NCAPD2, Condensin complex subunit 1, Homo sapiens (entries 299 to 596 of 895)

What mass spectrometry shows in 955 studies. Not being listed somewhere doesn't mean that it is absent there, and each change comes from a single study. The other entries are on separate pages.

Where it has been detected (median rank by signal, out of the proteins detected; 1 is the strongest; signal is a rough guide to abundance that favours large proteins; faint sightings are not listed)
- LNCaP cells  rank 1500 of 6000 (5 studies, 1000 to 2400)
- iPSC-derived myoblasts  rank 1400 of 5700 (1 study)
- HFFF2 cells (Homo sapiens with Human betaherpesvirus 5)  rank 1600 of 6800 (1 study)
- NCI-H1975 cells  rank 1400 of 5500 (2 studies, 1000 to 1800)
- trophectoderm-like cells  rank 1800 of 8600 (1 study)
- 22Rv1 cells  rank 1400 of 5100 (9 studies, middle half 1200 to 1600)
- 2-cell embryo  rank 1500 of 6100 (1 study)
- Huh7 cells (Homo sapiens with Severe acute respiratory syndrome coronavirus 2)  rank 1500 of 5900 (2 studies, 1100 to 1900)
- ME-1 cells  rank 1500 of 5800 (1 study)
- Caki-1 cells  rank 1000 of 2800 (2 studies, 960 to 1100)
- pelvis bone marrow  rank 1400 of 5500 (1 study)
- induced regulatory T cells  rank 1200 of 3500 (1 study)
- CD4+ T cells  rank 1400 of 5200 (4 studies, 930 to 2800)
- Huh1 cells  rank 1500 of 5900 (2 studies, 410 to 2600)
- SK-MEL-147 cells  rank 1800 of 8000 (1 study)
- BEAS-2B cells  rank 1400 of 5200 (2 studies, 1200 to 1600)
- SUP-T1 cells  rank 1000 of 2700 (2 studies, 770 to 1300)
- SK-MEL-239 cells  rank 1400 of 4700 (1 study)
- MV4-11 cells  rank 1600 of 6300 (6 studies, 850 to 2300)
- iPSC-derived podocytes  rank 1200 of 3400 (1 study)
- SK-MEL-2 cells  rank 1600 of 6600 (1 study)
- CD4+ CAR-T cells  rank 1500 of 5100 (1 study)
- MEG-01 cells  rank 1700 of 7400 (1 study)
- hematopoietic stem cells  rank 1200 of 3500 (1 study)
- Caki-2 cells  rank 1200 of 3300 (1 study)
- SCC13 cells  rank 1400 of 4400 (1 study)
- MCF10A cells  rank 1600 of 6300 (7 studies, 220 to 4200)
- HEK293A cells  rank 1400 of 4400 (1 study)
- blood  rank 1200 of 3400 (1 study)
- H1688 cells  rank 980 of 2200 (1 study)
- T cells  rank 1400 of 4200 (6 studies, 540 to 2400)
- LNCaP-abl cells  rank 910 of 1900 (1 study)
- KCNR cells  rank 2000 of 8700 (1 study)
- PC-3 cells  rank 1600 of 5800 (10 studies, middle half 1400 to 2200)
- HPAF-II cells  rank 1500 of 4900 (1 study)
- fibroblasts  rank 1800 of 7300 (3 studies, 760 to 4500)
- NCI-H838 cells  rank 1200 of 3100 (1 study)
- MNT-1 cells  rank 1600 of 5800 (2 studies, 820 to 2500)
- MRC-5 cells  rank 1500 of 4700 (2 studies, 690 to 2300)
- HD-MB03 cells  rank 1400 of 4300 (2 studies, 1400 to 1500)
- H441 cells  rank 1900 of 7700 (2 studies, 1500 to 2400)
- fibroblasts (Homo sapiens with human cytomegalovirus)  rank 1800 of 6600 (1 study)
- MM.1S cells  rank 1600 of 5600 (8 studies, middle half 1000 to 1900)
- urothelial tumoroids  rank 1400 of 3800 (1 study)
- NCI-H2030 cells  rank 1700 of 5600 (2 studies, 1500 to 1900)
- prostate cancer cells  rank 2000 of 8400 (2 studies, 1800 to 2300)
- A431 cells  rank 1700 of 6200 (4 studies, 1600 to 2800)
- RH36 cells  rank 1500 of 4300 (1 study)
- NCI-H292 cells  rank 1700 of 6000 (1 study)
- BT-474 cells  rank 1700 of 5800 (4 studies, 500 to 2700)
- CHP-212 cells  rank 980 of 1900 (1 study)
- KM12L4a cells  rank 1700 of 5600 (1 study)
- HMC3 cells  rank 2000 of 8100 (2 studies, 590 to 3500)
- pelvis  rank 1700 of 5400 (1 study)
- THP-1 macrophages  rank 1600 of 4900 (3 studies, 1000 to 2300)
- SUIT-2 cells  rank 1100 of 2300 (2 studies, 930 to 1200)
- kidney endothelial cells  rank 2100 of 8500 (1 study)
- SU-DIPGXIII cells  rank 1200 of 2600 (1 study)
- JHOC-5 cells  rank 1900 of 6900 (2 studies, 860 to 2900)
- SUIT-2.028 cells  rank 960 of 1700 (1 study)
- NCM460 cells  rank 840 of 1300 (1 study)
- H460 cells  rank 1600 of 4800 (2 studies, 1400 to 1800)
- HFF-1 cells (Homo sapiens with Human betaherpesvirus 5)  rank 1700 of 5100 (1 study)
- A549-ACE2 cells (Homo sapiens with Severe acute respiratory syndrome-related coronavirus)  rank 1800 of 5700 (1 study)
- glioblastoma cells  rank 1700 of 5400 (4 studies, 280 to 3000)
- iPSC-derived cardiomyocyte differentiation culture  rank 1500 of 4400 (1 study)
- RERF-LC-KJ cells  rank 1300 of 3300 (1 study)
- MCF-7 cells  rank 1600 of 4600 (31 studies, middle half 1000 to 2000)
- diffuse intrinsic pontine glioma cells  rank 1200 of 2600 (1 study)
- OKF6/TERT1 cells  rank 1500 of 4100 (1 study)
- colon organoids  rank 1700 of 5400 (2 studies, 610 to 2900)
- OVCAR-3 cells  rank 2200 of 8700 (2 studies, 2000 to 2400)
- HPDE cells  rank 1200 of 2500 (1 study)
- SF188 cells  rank 1300 of 2800 (1 study)
- Capan-2 cells  rank 1200 of 2400 (3 studies, 850 to 2300)
- IMR-90 cells  rank 2100 of 7500 (1 study)
- frontal lobe  rank 1300 of 3000 (1 study)
- lentoid bodies  rank 2300 of 8700 (1 study)
- MKN45 cells  rank 1200 of 2400 (1 study)
- MD55A3 cells  rank 2200 of 7700 (1 study)
- SK-N-BE(2)-C cells  rank 1700 of 4700 (1 study)
- UMRC-2 cells  rank 1200 of 2400 (1 study)
- glioblastoma stem cells  rank 1500 of 3400 (1 study)
- PL45 cells  rank 1300 of 2500 (1 study)
- adipose-derived stem cells  rank 1400 of 3100 (1 study)
- EBC-1 cells  rank 2100 of 7100 (1 study)
- HUVEC  rank 2100 of 6500 (5 studies, 1600 to 4100)
- 786-O cells  rank 1100 of 1900 (2 studies, 920 to 1300)
- skeletal muscle fibers  rank 1400 of 3200 (1 study)
- ECRF24 cells  rank 1500 of 3300 (1 study)
- enteroids  rank 2000 of 6300 (1 study)
- pericytes  rank 2100 of 6500 (1 study)
- pericytes (Homo sapiens with Human immunodeficiency virus 1 with Severe acute respiratory syndrome coronavirus 2)  rank 2100 of 6500 (1 study)
- iPSC-derived microglia  rank 2100 of 6500 (1 study)
- MKN cells  rank 1200 of 2200 (1 study)
- mesenchymal stem cells  rank 2100 of 6900 (2 studies, 2100 to 2200)
- neural stem cell spheroids  rank 1300 of 2600 (1 study)
- VCaP cells  rank 2100 of 6300 (2 studies, 1900 to 2200)
- trophectoderm stem cells  rank 1500 of 3000 (1 study)
- keratinocytes  rank 1700 of 4200 (3 studies, 920 to 2500)
- pluripotent stem cells  rank 2000 of 5600 (1 study)
- vertebra  rank 2000 of 5700 (1 study)
- pericytes (Homo sapiens with Severe acute respiratory syndrome coronavirus 2)  rank 2200 of 6500 (1 study)
- KM12 cells  rank 2000 of 5500 (2 studies, 1800 to 2200)
- dermal lymphatic endothelial cells  rank 1800 of 4600 (1 study)
- OV231 cells  rank 2300 of 7200 (1 study)
- HFF-1 cells  rank 2000 of 5400 (3 studies, 1500 to 3900)
- HepG2 cells  rank 2200 of 6400 (18 studies, middle half 1700 to 3000)
- HMEC-1 cells  rank 1600 of 3300 (1 study)
- CD34+ hematopoietic stem/progenitor cells  rank 2300 of 7000 (1 study)
- KM12SM cells  rank 2200 of 6700 (1 study)
- H1975 cells  rank 1500 of 3000 (1 study)
- lung endothelial cells  rank 2500 of 8500 (1 study)
- urothelial tumor cells  rank 1700 of 3700 (1 study)
- CD8+ T cells  rank 1500 of 2800 (2 studies, 1300 to 1600)
- WM-266-4 cells  rank 1400 of 2500 (1 study)
- HFFF-TERT fibroblasts (Homo sapiens with Human betaherpesvirus 5)  rank 2300 of 7000 (2 studies, 1600 to 3000)
- epithelial cells  rank 1500 of 2900 (1 study)
- brain microvascular endothelial cells  rank 2000 of 4900 (5 studies, 1600 to 2400)
- PEO1 cells  rank 2300 of 6300 (1 study)
- BE(2)-C cells  rank 2100 of 5400 (2 studies, 1200 to 3000)
- UPMM3 cells  rank 1600 of 3200 (1 study)
- MRC-5 cells (Homo sapiens with Simian adenovirus Y25 with Severe acute respiratory syndrome coronavirus 2)  rank 2200 of 5900 (1 study)
- EGI-1 cells  rank 2200 of 5800 (1 study)
- neural progenitor cells  rank 2500 of 7300 (3 studies, 1300 to 2500)
- PeTa cells  rank 1800 of 3700 (1 study)
- HFFF2 cells  rank 2400 of 6700 (1 study)
- Hs 766T cells  rank 1300 of 2100 (1 study)
- cerebral organoids  rank 2300 of 6100 (6 studies, 1600 to 4200)
- HepAD38 cells  rank 2000 of 4400 (1 study)
- LP-1 cells  rank 2700 of 8100 (1 study)
- ARPE-19 cells  rank 2400 of 6600 (2 studies, 2100 to 2700)
- skin fibroblasts  rank 1900 of 4100 (5 studies, 1100 to 2700)
- bone marrow plasma cells  rank 2300 of 5900 (1 study)
- MDA-MB-435 cells  rank 1300 of 2000 (1 study)
- OMM2.3 cells  rank 1700 of 3300 (1 study)
- intrahepatic cholangiocarcinoma cell lines  rank 1600 of 2700 (1 study)
- BeWo b30 cells  rank 1900 of 4000 (1 study)
- KGN cells  rank 2000 of 4100 (3 studies, 1800 to 3300)
- iPSC-derived cardiomyocytes  rank 2500 of 6500 (3 studies, 2200 to 3500)
- induced neurons  rank 2500 of 6700 (4 studies, 2000 to 4400)
- Huh7 xenograft tumor (Homo sapiens with Mus musculus)  rank 2100 of 4400 (1 study)
- MUTZ-3 cells  rank 2000 of 4200 (1 study)
- colon cancer cells  rank 2400 of 6100 (1 study)
- SiHa cells (Homo sapiens with Human papillomavirus type 16)  rank 2000 of 3900 (1 study)
- pancreatic duct-like organoids  rank 2200 of 5000 (2 studies, 1900 to 2500)
- placenta barrier model  rank 2600 of 7000 (1 study)
- Calu-3 cells  rank 2700 of 7400 (2 studies, 1400 to 4000)
- iPSC-derived macrophages  rank 2700 of 7200 (2 studies, 2400 to 2900)
- HCC1937 cells  rank 2000 of 4100 (1 study)
- SK-OV-3 cells  rank 2200 of 4800 (3 studies, 1100 to 3000)
- skull bone marrow  rank 2100 of 4300 (1 study)
- OCI cells  rank 1700 of 2900 (1 study)
- endothelial cells  rank 2100 of 4300 (1 study)
- ES-2 cells  rank 2200 of 4800 (1 study)
- podocytes  rank 1600 of 2400 (1 study)
- jejunal enteroids  rank 2600 of 6700 (1 study)
- Huh-7 Lunet cells  rank 1700 of 2700 (1 study)
- SK-N-SH cells (Homo sapiens with Severe acute respiratory syndrome coronavirus 2)  rank 2200 of 4600 (1 study)
- 451Lu cells  rank 2000 of 4000 (1 study)
- DKFZ-BT66 cells  rank 2400 of 5700 (1 study)
- UPMD2 cells  rank 1800 of 3200 (1 study)
- OPM-2 cells  rank 2900 of 8100 (1 study)
- meibomian gland carcinoma cells  rank 2000 of 3800 (1 study)
- AGS cells  rank 2700 of 6400 (2 studies, 2000 to 3300)
- acute myeloid leukemia cells  rank 2200 of 4300 (1 study)
- SNU-387 cells  rank 2600 of 6300 (2 studies, 2600 to 2700)
- RMG-1 cells  rank 1700 of 2500 (1 study)
- H226 cells  rank 1900 of 3100 (1 study)
- DKFZ-BT40 cells  rank 2500 of 5600 (1 study)
- imBMEP-A cells  rank 2000 of 3500 (1 study)
- telencephalic organoids  rank 2600 of 5900 (1 study)
- mobilized peripheral blood CD34+ cells  rank 3100 of 8300 (1 study)
- HGEK-16 gingival keratinocytes (Homo sapiens with Aggregatibacter aphrophilus with Aggregatibacter actinomycetemcomitans)  rank 2000 of 3300 (1 study)
- IGROV1 cells  rank 2500 of 5200 (1 study)
- mammary xenograft tumor (Homo sapiens with Mus musculus)  rank 3100 of 8100 (1 study)
- prostate cancer organoids  rank 2900 of 7100 (1 study)
- HGEK-16 gingival keratinocytes  rank 1900 of 3100 (1 study)
- HK-2 cells  rank 2400 of 4600 (2 studies, 1500 to 3200)
- medulloblastoma  rank 3100 of 7700 (2 studies, 2800 to 3300)
- HGEK-16 gingival keratinocytes (Homo sapiens with Aggregatibacter aphrophilus)  rank 2000 of 3300 (1 study)
- HGEK-16 gingival keratinocytes (Homo sapiens with Aggregatibacter actinomycetemcomitans)  rank 2000 of 3300 (1 study)
- SW48 cells  rank 2000 of 3400 (1 study)
- skull  rank 2600 of 5100 (1 study)
- SK-N-SH cells (Homo sapiens with Japanese encephalitis virus)  rank 2000 of 3200 (1 study)
- PC-3 and PC-3M cells  rank 1800 of 2600 (1 study)
- peripheral blood AML blasts  rank 2700 of 5500 (1 study)
- SK-N-SH cells (Homo sapiens with West Nile virus)  rank 2000 of 3200 (1 study)
- dental pulp stem cells  rank 2400 of 4400 (1 study)
- low-grade serous ovarian carcinoma cell lines  rank 2700 of 5500 (1 study)
- VL-17A cells  rank 2900 of 6100 (1 study)
- OMM2.5 cells  rank 2100 of 3400 (1 study)
- teratoma  rank 2100 of 3400 (1 study)
- melanoma  rank 3200 of 7400 (2 studies, 1300 to 5000)
- SK-N-SH cells  rank 2100 of 3300 (1 study)
- peripheral blood leukemia cells  rank 2800 of 5600 (3 studies, 2400 to 3100)
- medulloblastoma tumor  rank 3400 of 8300 (1 study)
- monocytes  rank 2300 of 3900 (1 study)
- CD34+ bone marrow cells  rank 2400 of 4100 (1 study)
- MDA-MB-415 cells  rank 2400 of 4000 (1 study)
- liver endothelial cells  rank 3400 of 8400 (1 study)
- Merkel cell carcinoma xenograft tumor (Homo sapiens with Mus musculus)  rank 3900 of 11000 (1 study)
- patient-derived tumoroids  rank 3100 of 6600 (1 study)
- pluripotent stem cell-derived neurons  rank 2400 of 4100 (1 study)
- AML cells  rank 2900 of 5800 (4 studies, 320 to 3800)
- cholangiocytes  rank 3300 of 7500 (1 study)
- metastatic pancreatic ductal adenocarcinoma tumor  rank 3200 of 7000 (1 study)
- ovarian tumor  rank 3500 of 8100 (2 studies, 3100 to 4000)
- umbilical vein endothelial cells  rank 2900 of 5600 (4 studies, 1200 to 3700)
- leukemic stem/progenitor cells  rank 3500 of 7800 (1 study)
- kidney tubular epithelial cells  rank 3800 of 9200 (1 study)
- BT40 cells  rank 2700 of 4600 (1 study)
- luminal progenitor cells  rank 3100 of 5800 (1 study)
- NIH:OVCAR-3 cells  rank 2900 of 4900 (1 study)
- KM12C cells  rank 3400 of 6800 (1 study)
- SK-HEP-1 cells  rank 2500 of 3600 (1 study)
- RCC4 cells  rank 3300 of 6300 (1 study)
- dermal fibroblasts  rank 3300 of 6100 (4 studies, 1700 to 4100)
- differentiated neural progenitor cells  rank 3200 of 5900 (1 study)
- brain organoids (Homo sapiens with Oropouche virus)  rank 3000 of 5200 (1 study)
- lung adenocarcinoma cells  rank 3600 of 7100 (2 studies, 1400 to 5800)
- lung tumor  rank 3500 of 6600 (3 studies, 2200 to 4700)
- colorectal tumor  rank 3900 of 8000 (2 studies, 3600 to 4100)
- head and neck squamous cell carcinoma tumor  rank 4100 of 9200 (1 study)
- cardiac endothelial cells  rank 4100 of 8400 (1 study)
- cardiac organoids  rank 3600 of 6600 (1 study)
- OVSAHO cells  rank 3200 of 5000 (1 study)
- breast  rank 3500 of 5900 (1 study)
- double-positive cells  rank 3500 of 5800 (1 study)
- KURAMOCHI cells  rank 3300 of 5100 (1 study)
- transplanted colon organoids  rank 3200 of 4700 (1 study)
- intestinal epithelial cell monolayers  rank 3400 of 5500 (1 study)
- AMO-1 cells  rank 3400 of 5300 (1 study)
- lung  rank 4700 of 9800 (2 studies, 4100 to 5300)
- AML blasts  rank 3600 of 5800 (2 studies, 3300 to 4000)
- blood outgrowth endothelial cells  rank 4500 of 8300 (1 study)
- hepatic stellate cells  rank 4000 of 6400 (1 study)
- endothelial colony forming cells  rank 4600 of 8300 (1 study)
- peripheral blood mononuclear cells  rank 4000 of 6100 (2 studies)
- iPSC-derived neurons  rank 4300 of 6900 (5 studies, 660 to 4800)
- N/TERT-1 keratinocytes  rank 4400 of 6900 (1 study)
- iPSC-derived astrocytes  rank 4500 of 6900 (3 studies, 3500 to 4700)
- tumor  rank 4300 of 6200 (1 study)
- pancreas  rank 4400 of 6400 (1 study)
- retinal pigment epithelium  rank 4700 of 7100 (1 study)
- iPSC-derived endothelial cells  rank 4600 of 6700 (1 study)
- microglia  rank 5000 of 7200 (1 study)
- iPSC-derived dopaminergic neurons  rank 5600 of 8800 (1 study)

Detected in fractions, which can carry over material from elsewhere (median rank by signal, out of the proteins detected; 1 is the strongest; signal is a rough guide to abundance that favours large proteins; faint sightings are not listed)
- MDA-MB-231 cells, sheddome supernatant  rank 73 of 2100 (1 study)
- PNT2 cells, membranes  rank 140 of 3000 (1 study)
- HEK293 cells, polysome fractions 9-10  rank 140 of 2900 (1 study)
- K562 cells, NP-40-soluble fraction  rank 190 of 5400 (1 study)
- U2OS cells, mitochondria  rank 130 of 2100 (1 study)
- HEK293 cells, polysome fractions 11-20  rank 150 of 2300 (1 study)
- Huh7 cells, cytoplasm  rank 260 of 5700 (1 study)
- SHEP21N cells, membranes  rank 240 of 3200 (1 study)
- fibroblasts, cytosol  rank 370 of 6100 (1 study)
- fibroblasts, cytosol (Homo sapiens with Murine respirovirus)  rank 400 of 5900 (1 study)
- fibroblasts, organelles (Homo sapiens with Murine respirovirus)  rank 490 of 6700 (1 study)
- fibroblasts, organelles  rank 550 of 6700 (1 study)
- rhabdomyosarcoma cells, membranes  rank 460 of 4500 (1 study)
- KOPN-8 cells, cell surface  rank 330 of 2100 (1 study)
- HEK293T cells, FUS droplets  rank 350 of 2400 (1 study)
- HEK293 cells, soluble fraction  rank 470 of 4300 (1 study)
- naive pluripotent stem cells, chromatin  rank 550 of 5600 (1 study)
- BEL-1 cells, cell surface  rank 440 of 2300 (1 study)
- ARH-77 cells, cell surface  rank 470 of 2500 (1 study)
- KBM-7 cells, chromatin  rank 560 of 3200 (1 study)
- AMO-1 cells, cell surface  rank 520 of 2600 (1 study)
- PC-3 cells, membranes  rank 760 of 4600 (1 study)
- primary NK cells, extracellular vesicles  rank 480 of 1700 (1 study)
- T128 cells, cell surface  rank 610 of 2800 (1 study)
- REH cells, cell surface  rank 560 of 2300 (1 study)
- RS4;11 cells, cell surface  rank 610 of 2600 (1 study)
- pancreatic cancer cell lines, nucleus  rank 640 of 2800 (1 study)
- H1299 cells, nuclear inclusions  rank 700 of 3300 (1 study)
- SEM cells, cell surface  rank 600 of 2400 (1 study)
- RPE1 cells, chromatin  rank 860 of 4600 (1 study)
- fibroblasts, nucleus  rank 1000 of 6600 (1 study)
- fibroblasts, nucleus (Homo sapiens with Murine respirovirus)  rank 1000 of 6600 (1 study)
- EBV B lymphoblastoid cells, cell surface  rank 670 of 2700 (1 study)
- BLaER1 cells, chromatin  rank 900 of 4800 (1 study)
- MCF-7 cells, extracellular vesicles  rank 580 of 2000 (1 study)
- HEK293 cells, cytosol  rank 790 of 3500 (1 study)
- LAPC-4 cells, extracellular vesicles  rank 1000 of 5600 (1 study)
- C-33 A cells, cytoplasm  rank 650 of 2300 (1 study)
- HEK293 cells, mitochondria  rank 750 of 2900 (1 study)
- HEK293T cells, microsomes  rank 1200 of 6400 (1 study)
- IMR-90 cells, insoluble fraction  rank 1200 of 7300 (1 study)
- BV-173 cells, cell surface  rank 740 of 2500 (1 study)
- Huh7 cells, nucleus  rank 970 of 4200 (1 study)
- K562 cells, lysosomal insoluble fraction  rank 920 of 3600 (1 study)
- KE-37 cells, centrosomes  rank 870 of 3000 (1 study)
- MDA-MB-231 cells, nucleus  rank 1100 of 4600 (1 study)
- HEK293F cells, cytoplasm  rank 1200 of 5700 (1 study)
- MDA-MB-231 cells, cytosol  rank 1100 of 4200 (1 study)
- BEAS-2B cells, nucleus  rank 1000 of 3600 (1 study)
- HEK293 cells, chromatin  rank 1200 of 4500 (1 study)